sap30bp – SAP30-binding protein in Danio rerio

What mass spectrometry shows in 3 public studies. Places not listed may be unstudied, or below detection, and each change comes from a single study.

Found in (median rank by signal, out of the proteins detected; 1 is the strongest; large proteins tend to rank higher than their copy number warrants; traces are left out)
• larval trunk	#2400 of 5700 (1 study)
• PAC2 cells	#2600 of 6400 (1 study)
• sperm	#3200 of 4700 (1 study)

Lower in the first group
• day 28 (late stationary phase) vs day 4 (early exponential phase) — zebrafish PAC2 embryonic cell line cultured cells — 2.2-fold (n=3)
• day 18 (early stationary phase) vs day 7 (mid-exponential phase) — zebrafish PAC2 embryonic cell line cultured cells — 1.9-fold (n=3)